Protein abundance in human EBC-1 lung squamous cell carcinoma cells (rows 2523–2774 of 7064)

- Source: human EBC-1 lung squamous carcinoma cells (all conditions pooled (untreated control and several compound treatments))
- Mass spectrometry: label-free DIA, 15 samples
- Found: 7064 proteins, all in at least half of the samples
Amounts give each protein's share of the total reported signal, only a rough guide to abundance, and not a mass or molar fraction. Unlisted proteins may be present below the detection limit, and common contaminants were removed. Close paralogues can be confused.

2523. NOB1 RNA-binding protein NOB1 [Q9ULX3] — 66 ppm
2524. SMCHD1 Structural maintenance of chromosomes flexible hinge domain-containing protein 1 [A6NHR9] — 66 ppm
2525. MBD2 Methyl-CpG-binding domain protein 2 [Q9UBB5] — 66 ppm
2526. EIF2B2 Translation initiation factor eIF2B subunit beta [P49770] — 66 ppm
2527. STAU2 Double-stranded RNA-binding protein Staufen homolog 2 [Q9NUL3] — 66 ppm
2528. WASHC3 WASH complex subunit 3 [Q9Y3C0] — 66 ppm
2529. CAVIN3 Caveolae-associated protein 3 [Q969G5] — 66 ppm
2530. RRP1B Ribosomal RNA processing protein 1 homolog B [Q14684] — 66 ppm
2531. NIPSNAP3A Protein NipSnap homolog 3A [Q9UFN0] — 66 ppm
2532. SEPTIN10 Septin-10 [Q9P0V9] — 66 ppm
2533. GOLGA3 Golgin subfamily A member 3 [Q08378] — 66 ppm
2534. ATP6V1H V-type proton ATPase subunit H [Q9UI12] — 66 ppm
2535. UFM1 Ubiquitin-fold modifier 1 [P61960] — 66 ppm
2536. PITPNA Phosphatidylinositol transfer protein alpha isoform [Q00169] — 66 ppm
2537. PIN1 Peptidyl-prolyl cis-trans isomerase NIMA-interacting 1 [Q13526] — 66 ppm
2538. EMC1 ER membrane protein complex subunit 1 [Q8N766] — 66 ppm
2539. MRPL46 Large ribosomal subunit protein mL46 [Q9H2W6] — 65 ppm
2540. SZRD1 SUZ RNA-binding domain-containing [Q7Z422] — 65 ppm
2541. NDUFS4 NADH dehydrogenase [ubiquinone] iron-sulfur protein 4, mitochondrial [O43181] — 65 ppm
2542. ZNF706 Zinc finger protein 706 [Q9Y5V0] — 65 ppm
2543. TSC22D1 TSC22 domain family protein 1 [Q15714] — 65 ppm
2544. COA1 Cytochrome c oxidase assembly factor 1 homolog [Q9GZY4] — 65 ppm
2545. RAD21 Double-strand-break repair protein rad21 homolog [O60216] — 65 ppm
2546. MRPL42 Large ribosomal subunit protein mL42 [Q9Y6G3] — 65 ppm
2547. LZIC Protein LZIC [Q8WZA0] — 65 ppm
2548. MRPL54 Large ribosomal subunit protein mL54 [Q6P161] — 65 ppm
2549. PRPF4 U4/U6 small nuclear ribonucleoprotein Prp4 [O43172] — 65 ppm
2550. ACTBL2 Beta-actin-like protein 2 [Q562R1] — 65 ppm
2551. EBP 3-beta-hydroxysteroid-Delta(8),Delta(7)-isomerase [Q15125] — 65 ppm
2552. NT5C2 Cytosolic purine 5'-nucleotidase [P49902] — 65 ppm
2553. SCAMP1 Secretory carrier-associated membrane protein 1 [O15126] — 65 ppm
2554. NUP210 Nuclear pore membrane glycoprotein 210 [Q8TEM1] — 65 ppm
2555. EI24 Etoposide-induced protein 2.4 homolog [O14681] — 65 ppm
2556. KMT2E Inactive histone-lysine N-methyltransferase 2E [Q8IZD2] — 65 ppm
2557. ITGAV Integrin alpha-V [P06756] — 65 ppm
2558. PPAT Amidophosphoribosyltransferase [Q06203] — 65 ppm
2559. PWP1 Periodic tryptophan protein 1 homolog [Q13610] — 65 ppm
2560. VSIG10 V-set and immunoglobulin domain-containing protein 10 [Q8N0Z9] — 65 ppm
2561. NFIC Nuclear factor 1 C-type [P08651] — 65 ppm
2562. CMC2 COX assembly mitochondrial protein 2 homolog [Q9NRP2] — 65 ppm
2563. TRIP11 Thyroid receptor-interacting protein 11 [Q15643] — 65 ppm
2564. ISG15 Ubiquitin-like protein ISG15 [P05161] — 65 ppm
2565. CRTAP Cartilage-associated protein [O75718] — 65 ppm
2566. STX4 Syntaxin-4 [Q12846] — 65 ppm
2567. TSC22D4 TSC22 domain family protein 4 [Q9Y3Q8] — 65 ppm
2568. AP2M1 AP-2 complex subunit mu [Q96CW1] — 65 ppm
2569. ERAL1 GTPase Era, mitochondrial [O75616] — 65 ppm
2570. METTL1 tRNA (guanine-N(7)-)-methyltransferase [Q9UBP6] — 65 ppm
2571. ZNF579 Zinc finger protein 579 [Q8NAF0] — 65 ppm
2572. RRP7A Ribosomal RNA-processing protein 7 homolog A [Q9Y3A4] — 65 ppm
2573. CARS2 Probable cysteine--tRNA ligase, mitochondrial [Q9HA77] — 65 ppm
2574. C11orf54 Ester hydrolase C11orf54 [Q9H0W9] — 65 ppm
2575. HTRA2 Serine protease HTRA2, mitochondrial [O43464] — 65 ppm
2576. NOC3L Nucleolar complex protein 3 homolog [Q8WTT2] — 65 ppm
2577. TMEM41B Transmembrane protein 41B [Q5BJD5] — 65 ppm
2578. MRPL16 Large ribosomal subunit protein uL16m [Q9NX20] — 65 ppm
2579. GCDH Glutaryl-CoA dehydrogenase, mitochondrial [Q92947] — 64 ppm
2580. COX7B Cytochrome c oxidase subunit 7B, mitochondrial [P24311] — 64 ppm
2581. NOP14 Nucleolar protein 14 [P78316] — 64 ppm
2582. MRPS18B Small ribosomal subunit protein mS40 [Q9Y676] — 64 ppm
2583. ZFPL1 Zinc finger protein-like 1 [O95159] — 64 ppm
2584. ZNF185 Zinc finger protein 185 [O15231] — 64 ppm
2585. FKBP5 Peptidyl-prolyl cis-trans isomerase FKBP5 [Q13451] — 64 ppm
2586. CD40 Tumor necrosis factor receptor superfamily member 5 [P25942] — 64 ppm
2587. RAB27A Ras-related protein Rab-27A [P51159] — 64 ppm
2588. PSIP1 PC4 and SFRS1-interacting protein [O75475] — 64 ppm
2589. ARFGAP1 ADP-ribosylation factor GTPase-activating protein 1 [Q8N6T3] — 64 ppm
2590. CLUH Clustered mitochondria protein homolog [O75153] — 64 ppm
2591. CD2AP CD2-associated protein [Q9Y5K6] — 64 ppm
2592. CLK2 Dual specificity protein kinase CLK2 [P49760] — 64 ppm
2593. SEC11C Signal peptidase complex catalytic subunit SEC11C [Q9BY50] — 64 ppm
2594. WDR77 Methylosome protein WDR77 [Q9BQA1] — 64 ppm
2595. EXOSC1 Exosome complex component CSL4 [Q9Y3B2] — 64 ppm
2596. STUB1 E3 ubiquitin-protein ligase CHIP [Q9UNE7] — 64 ppm
2597. THOC7 THO complex subunit 7 [Q6I9Y2] — 64 ppm
2598. ORMDL2 ORM1-like protein 2 [Q53FV1] — 64 ppm
2599. CCDC91 Coiled-coil domain-containing protein 91 [Q7Z6B0] — 64 ppm
2600. RRAS Ras-related protein R-Ras [P10301] — 64 ppm
2601. FKBP11 Peptidyl-prolyl cis-trans isomerase FKBP11 [Q9NYL4] — 64 ppm
2602. UBE2D2 Ubiquitin-conjugating enzyme E2 D2 [P62837] — 64 ppm
2603. YIPF3 Protein YIPF3 [Q9GZM5] — 64 ppm
2604. SAP30BP SAP30-binding protein [Q9UHR5] — 64 ppm
2605. GNL1 Guanine nucleotide-binding protein-like 1 [P36915] — 64 ppm
2606. PUS1 Pseudouridylate synthase 1 homolog [Q9Y606] — 64 ppm
2607. PCYT2 Ethanolamine-phosphate cytidylyltransferase [Q99447] — 64 ppm
2608. FTSJ3 pre-rRNA 2'-O-ribose RNA methyltransferase FTSJ3 [Q8IY81] — 64 ppm
2609. TP53BP1 TP53-binding protein 1 [Q12888] — 64 ppm
2610. EML4 Echinoderm microtubule-associated protein-like 4 [Q9HC35] — 64 ppm
2611. MT-ND4 NADH-ubiquinone oxidoreductase chain 4 [P03905] — 64 ppm
2612. ARID1A AT-rich interactive domain-containing protein 1A [O14497] — 64 ppm
2613. ESF1 ESF1 homolog [Q9H501] — 64 ppm
2614. GLTP Glycolipid transfer protein [Q9NZD2] — 64 ppm
2615. NIPBL Nipped-B-like protein [Q6KC79] — 64 ppm
2616. RAB8A Ras-related protein Rab-8A [P61006] — 64 ppm
2617. RUFY1 RUN and FYVE domain-containing protein 1 [Q96T51] — 64 ppm
2618. PTP4A1 Protein tyrosine phosphatase type IVA 1 [Q93096] — 64 ppm
2619. EXOC5 Exocyst complex component 5 [O00471] — 63 ppm
2620. MRFAP1 MORF4 family-associated protein 1 [Q9Y605] — 63 ppm
2621. SAP30 Histone deacetylase complex subunit SAP30 [O75446] — 63 ppm
2622. ME2 NAD-dependent malic enzyme, mitochondrial [P23368] — 63 ppm
2623. TSNAX Translin-associated protein X [Q99598] — 63 ppm
2624. MSH3 DNA mismatch repair protein Msh3 [P20585] — 63 ppm
2625. MYO1C Unconventional myosin-Ic [O00159] — 63 ppm
2626. CHRAC1 Chromatin accessibility complex protein 1 [Q9NRG0] — 63 ppm
2627. TRADD Tumor necrosis factor receptor type 1-associated DEATH domain protein [Q15628] — 63 ppm
2628. ISY1 Pre-mRNA-splicing factor ISY1 homolog [Q9ULR0] — 63 ppm
2629. NCKAP1 Nck-associated protein 1 [Q9Y2A7] — 63 ppm
2630. UBE2C Ubiquitin-conjugating enzyme E2 C [O00762] — 63 ppm
2631. TOMM6 Mitochondrial import receptor subunit TOM6 homolog [Q96B49] — 63 ppm
2632. SS18 Protein SSXT [Q15532] — 63 ppm
2633. CLPTM1L Lipid scramblase CLPTM1L [Q96KA5] — 63 ppm
2634. ATP6AP2 Renin receptor [O75787] — 63 ppm
2635. ALDH4A1 Delta-1-pyrroline-5-carboxylate dehydrogenase, mitochondrial [P30038] — 63 ppm
2636. RPF1 Ribosome production factor 1 [Q9H9Y2] — 63 ppm
2637. WDR74 WD repeat-containing protein 74 [Q6RFH5] — 63 ppm
2638. NKRF NF-kappa-B-repressing factor [O15226] — 63 ppm
2639. AKT1S1 Proline-rich AKT1 substrate 1 [Q96B36] — 63 ppm
2640. FRMD5 FERM domain-containing protein 5 [Q7Z6J6] — 63 ppm
2641. EXOSC7 Exosome complex component RRP42 [Q15024] — 63 ppm
2642. SRRM1 Serine/arginine repetitive matrix protein 1 [Q8IYB3] — 63 ppm
2643. ITPKC Inositol-trisphosphate 3-kinase C [Q96DU7] — 63 ppm
2644. SH3BGRL2 SH3 domain-binding glutamic acid-rich-like protein 2 [Q9UJC5] — 63 ppm
2645. DCUN1D4 DCN1-like protein 4 [Q92564] — 63 ppm
2646. DDX56 Probable ATP-dependent RNA helicase DDX56 [Q9NY93] — 62 ppm
2647. NUP205 Nuclear pore complex protein Nup205 [Q92621] — 62 ppm
2648. HDHD3 Haloacid dehalogenase-like hydrolase domain-containing protein 3 [Q9BSH5] — 62 ppm
2649. GUK1 Guanylate kinase [Q16774] — 62 ppm
2650. KIAA0319L Dyslexia-associated protein KIAA0319-like protein [Q8IZA0] — 62 ppm
2651. GTF2B Transcription initiation factor IIB [Q00403] — 62 ppm
2652. ERBIN Erbin [Q96RT1] — 62 ppm
2653. YME1L1 ATP-dependent zinc metalloprotease YME1L1 [Q96TA2] — 62 ppm
2654. RNF126 E3 ubiquitin-protein ligase RNF126 [Q9BV68] — 62 ppm
2655. AP1S1 AP-1 complex subunit sigma-1A [P61966] — 62 ppm
2656. PFAS Phosphoribosylformylglycinamidine synthase [O15067] — 62 ppm
2657. Q53GE3 Pyruvate dehydrogenase E1 component subunit alpha — 62 ppm
2658. CERT1 Ceramide transfer protein [Q9Y5P4] — 62 ppm
2659. LIMS1 LIM and senescent cell antigen-like-containing domain protein 1 [P48059] — 62 ppm
2660. SHMT1 Serine hydroxymethyltransferase, cytosolic [P34896] — 62 ppm
2661. FADS2 Acyl-CoA 6-desaturase [O95864] — 62 ppm
2662. PRR14 Proline-rich protein 14 [Q9BWN1] — 62 ppm
2663. HSPBP1 Hsp70-binding protein 1 [Q9NZL4] — 62 ppm
2664. MRM1 rRNA methyltransferase 1, mitochondrial [Q6IN84] — 62 ppm
2665. EPB41 Protein 4.1 [P11171] — 62 ppm
2666. MBP Myelin basic protein [P02686] — 62 ppm
2667. NSA2 Ribosome biogenesis protein NSA2 homolog [O95478] — 62 ppm
2668. NAGK N-acetyl-D-glucosamine kinase [Q9UJ70] — 62 ppm
2669. MTREX Exosome RNA helicase MTR4 [P42285] — 62 ppm
2670. ZNF593 Zinc finger protein 593 [O00488] — 62 ppm
2671. OXR1 Oxidation resistance protein 1 [Q8N573] — 62 ppm
2672. AP1M2 AP-1 complex subunit mu-2 [Q9Y6Q5] — 62 ppm
2673. IPO11 Importin-11 [Q9UI26] — 62 ppm
2674. GTF2A1 Transcription initiation factor IIA subunit 1 [P52655] — 62 ppm
2675. PRKACA cAMP-dependent protein kinase catalytic subunit alpha [P17612] — 62 ppm
2676. CCDC9 Coiled-coil domain-containing protein 9 [Q9Y3X0] — 61 ppm
2677. IMUP Immortalization up-regulated protein [Q9GZP8] — 61 ppm
2678. STARD10 START domain-containing protein 10 [Q9Y365] — 61 ppm
2679. EMC2 ER membrane protein complex subunit 2 [Q15006] — 61 ppm
2680. MTNAP1 Mitochondrial nucleoid-associated protein 1 [Q9BSJ5] — 61 ppm
2681. UBA5 Ubiquitin-like modifier-activating enzyme 5 [Q9GZZ9] — 61 ppm
2682. ADGRE5 Adhesion G protein-coupled receptor E5 [P48960] — 61 ppm
2683. GLYR1 Cytokine-like nuclear factor N-PAC [Q49A26] — 61 ppm
2684. PUF60 Poly(U)-binding-splicing factor PUF60 [A0A0J9YVP6] — 61 ppm
2685. ZC2HC1A Zinc finger C2HC domain-containing protein 1A [Q96GY0] — 61 ppm
2686. MKKS Alternative protein MKKS [Q9HB66] — 61 ppm
2687. CTSH Pro-cathepsin H [P09668] — 61 ppm
2688. HIRIP3 HIRA-interacting protein 3 [Q9BW71] — 61 ppm
2689. MAP2K2 Dual specificity mitogen-activated protein kinase kinase 2 [P36507] — 61 ppm
2690. ITGB5 Integrin beta-5 [P18084] — 61 ppm
2691. APP Amyloid-beta precursor protein [P05067] — 61 ppm
2692. MRPS5 Small ribosomal subunit protein uS5m [P82675] — 61 ppm
2693. LZTFL1 Leucine zipper transcription factor-like protein 1 [Q9NQ48] — 61 ppm
2694. SPOUT1 28S rRNA (uridine-N(3))-methyltransferase [Q5T280] — 61 ppm
2695. DHFR Dihydrofolate reductase [P00374] — 61 ppm
2696. HDHD5 Haloacid dehalogenase-like hydrolase domain-containing 5 [Q9BXW7] — 61 ppm
2697. BIRC6 Dual E2 ubiquitin-conjugating enzyme/E3 ubiquitin-protein ligase BIRC6 [Q9NR09] — 61 ppm
2698. RRP15 RRP15-like protein [Q9Y3B9] — 61 ppm
2699. SPEN Msx2-interacting protein [Q96T58] — 61 ppm
2700. TIPRL TIP41-like protein [O75663] — 61 ppm
2701. RTF1 RNA polymerase-associated protein RTF1 homolog [Q92541] — 61 ppm
2702. CCDC25 Coiled-coil domain-containing protein 25 [Q86WR0] — 61 ppm
2703. GTF3C4 General transcription factor 3C polypeptide 4 [Q9UKN8] — 61 ppm
2704. MCCC1 Methylcrotonoyl-CoA carboxylase subunit alpha, mitochondrial [Q96RQ3] — 61 ppm
2705. UGGT1 UDP-glucose:glycoprotein glucosyltransferase 1 [Q9NYU2] — 61 ppm
2706. TIMM8A Mitochondrial import inner membrane translocase subunit Tim8 A [O60220] — 61 ppm
2707. SEC63 Translocation protein SEC63 homolog [Q9UGP8] — 60 ppm
2708. SCAF4 SR-related and CTD-associated factor 4 [O95104] — 60 ppm
2709. H1-10 Histone H1.10 [Q92522] — 60 ppm
2710. ATP5MF ATP synthase F(0) complex subunit f, mitochondrial [P56134] — 60 ppm
2711. LYAR Cell growth-regulating nucleolar protein [Q9NX58] — 60 ppm
2712. SURF4 Surfeit locus protein 4 [O15260] — 60 ppm
2713. MYO18A Unconventional myosin-XVIIIa [Q92614] — 60 ppm
2714. NMD3 60S ribosomal export protein NMD3 [Q96D46] — 60 ppm
2715. PTPN12 Tyrosine-protein phosphatase non-receptor type 12 [Q05209] — 60 ppm
2716. TMEM11 Transmembrane protein 11, mitochondrial [P17152] — 60 ppm
2717. SEC13 Protein SEC13 homolog [P55735] — 60 ppm
2718. DNAJB6 DnaJ homolog subfamily B member 6 [O75190] — 60 ppm
2719. RNF114 E3 ubiquitin-protein ligase RNF114 [Q9Y508] — 60 ppm
2720. CC2D1B Coiled-coil and C2 domain-containing protein 1B [Q5T0F9] — 60 ppm
2721. LCMT1 Leucine carboxyl methyltransferase 1 [Q9UIC8] — 60 ppm
2722. MRPS18A Large ribosomal subunit protein mL66 [Q9NVS2] — 60 ppm
2723. RBM27 RNA-binding protein 27 [Q9P2N5] — 60 ppm
2724. KIAA1671 Uncharacterized protein KIAA1671 [Q9BY89] — 60 ppm
2725. MAP1LC3B2 Microtubule-associated protein 1 light chain 3 beta 2 [A6NCE7] — 60 ppm
2726. CBLL1 E3 ubiquitin-protein ligase Hakai [Q75N03] — 60 ppm
2727. PAF1 RNA polymerase II-associated factor 1 homolog [Q8N7H5] — 60 ppm
2728. ME3 NADP-dependent malic enzyme, mitochondrial [Q16798] — 60 ppm
2729. PTCD3 Small ribosomal subunit protein mS39 [Q96EY7] — 60 ppm
2730. PPP1R8 Nuclear inhibitor of protein phosphatase 1 [Q12972] — 60 ppm
2731. CCZ1B Vacuolar fusion protein CCZ1 homolog B [P86790] — 60 ppm
2732. PAPOLA Poly(A) polymerase alpha [P51003] — 60 ppm
2733. ME1 NADP-dependent malic enzyme [P48163] — 60 ppm
2734. CPPED1 Serine/threonine-protein phosphatase CPPED1 [Q9BRF8] — 60 ppm
2735. SNX15 Sorting nexin-15 [Q9NRS6] — 60 ppm
2736. GRHL2 Grainyhead-like protein 2 homolog [Q6ISB3] — 60 ppm
2737. MAD2L1 Mitotic spindle assembly checkpoint protein MAD2A [Q13257] — 60 ppm
2738. EIF2B3 Translation initiation factor eIF2B subunit gamma [Q9NR50] — 60 ppm
2739. CRELD2 Protein disulfide isomerase CRELD2 [Q6UXH1] — 60 ppm
2740. DHX37 Probable ATP-dependent RNA helicase DHX37 [Q8IY37] — 60 ppm
2741. TAF10 Transcription initiation factor TFIID subunit 10 [Q12962] — 60 ppm
2742. PBDC1 Protein PBDC1 [Q9BVG4] — 60 ppm
2743. STRN Striatin [O43815] — 60 ppm
2744. AIF1L Allograft inflammatory factor 1-like [Q9BQI0] — 59 ppm
2745. DCTN6 Dynactin subunit 6 [O00399] — 59 ppm
2746. POP1 Ribonucleases P/MRP protein subunit POP1 [Q99575] — 59 ppm
2747. ATAD3B ATPase family AAA domain-containing protein 3B [Q5T9A4] — 59 ppm
2748. ABHD14B Putative protein-lysine deacylase ABHD14B [Q96IU4] — 59 ppm
2749. PNPT1 Polyribonucleotide nucleotidyltransferase 1, mitochondrial [Q8TCS8] — 59 ppm
2750. XRCC4 DNA repair protein XRCC4 [Q13426] — 59 ppm
2751. ST14 Suppressor of tumorigenicity 14 protein [Q9Y5Y6] — 59 ppm
2752. TOM1 Target of Myb1 membrane trafficking protein [O60784] — 59 ppm
2753. ADGRF1 Adhesion G-protein coupled receptor F1 [Q5T601] — 59 ppm
2754. CCDC12 Coiled-coil domain-containing protein 12 [Q8WUD4] — 59 ppm
2755. GEMIN8 Gem-associated protein 8 [Q9NWZ8] — 59 ppm
2756. ZNF598 E3 ubiquitin-protein ligase ZNF598 [Q86UK7] — 59 ppm
2757. ADISSP Adipose-secreted signaling protein [Q9GZN8] — 59 ppm
2758. POLD3 DNA polymerase delta subunit 3 [Q15054] — 59 ppm
2759. TUBB6 Tubulin beta-6 chain [Q9BUF5] — 59 ppm
2760. ASNS Asparagine synthetase [glutamine-hydrolyzing] [P08243] — 59 ppm
2761. PRKRA Interferon-inducible double-stranded RNA-dependent protein kinase activator A [O75569] — 59 ppm
2762. NNT NAD(P) transhydrogenase, mitochondrial [Q13423] — 59 ppm
2763. FXR2 RNA-binding protein FXR2 [P51116] — 59 ppm
2764. PPP4R3A Serine/threonine-protein phosphatase 4 regulatory subunit 3A [Q6IN85] — 59 ppm
2765. NUFIP2 FMR1-interacting protein NUFIP2 [Q7Z417] — 59 ppm
2766. ADD3 Gamma-adducin [Q9UEY8] — 59 ppm
2767. RAB13 Ras-related protein Rab-13 [P51153] — 59 ppm
2768. RABAC1 Prenylated Rab acceptor protein 1 [Q9UI14] — 59 ppm
2769. DHODH Dihydroorotate dehydrogenase (quinone), mitochondrial [Q02127] — 59 ppm
2770. OS9 Protein OS-9 [Q13438] — 59 ppm
2771. SCAF8 SR-related and CTD-associated factor 8 [Q9UPN6] — 59 ppm
2772. EHBP1L1 EH domain-binding protein 1-like protein 1 [Q8N3D4] — 59 ppm
2773. CCDC97 Coiled-coil domain-containing protein 97 [Q96F63] — 59 ppm
2774. SMIM12 Small integral membrane protein 12 [Q96EX1] — 59 ppm